## Staphylococcus aureus bglA (6-phospho-beta-glucosidase) [A0A0H2XH86]

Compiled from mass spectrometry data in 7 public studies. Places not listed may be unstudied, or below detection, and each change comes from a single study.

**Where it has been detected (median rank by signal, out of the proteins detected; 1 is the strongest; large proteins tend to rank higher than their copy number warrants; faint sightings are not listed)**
- cultured cells [no. 730 of 1500 (7 studies, 510 to 1400)]

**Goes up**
- pooled human serum (2 h) vs RPMI 1640 medium (2 h) [Staphylococcus aureus strain BPH2760 cultured cells]: 1.7x (n=6)
- 6 µM L15 (5 h) vs DMSO [Staphylococcus aureus USA300 Lac (JE2) cells]: 4.6x (n=4)
- 6 h vs 3 h of growth [cells of Staphylococcus aureus USA300 LAC grown in TSB]: 1.6x (n=4)
- 16 h vs 3 h of growth [cells of Staphylococcus aureus USA300 LAC grown in TSB]: 1.8x (n=4)